CNNM4, Cyclin and CBS domain divalent metal cation transport mediator 4 in Chlorocebus sabaeus [A0A0D9RXL3]

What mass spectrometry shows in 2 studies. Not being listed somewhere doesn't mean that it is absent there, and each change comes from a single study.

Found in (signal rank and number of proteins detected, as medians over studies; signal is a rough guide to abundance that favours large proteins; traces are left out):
Vero E6 cells (Chlorocebus sabaeus with Severe acute respiratory syndrome coronavirus 2)  no. 3800 of 6100 (1 study)
Vero E6 cells  no. 4100 of 6100 (1 study)
COS-7 cells  no. 4900 of 7900 (1 study)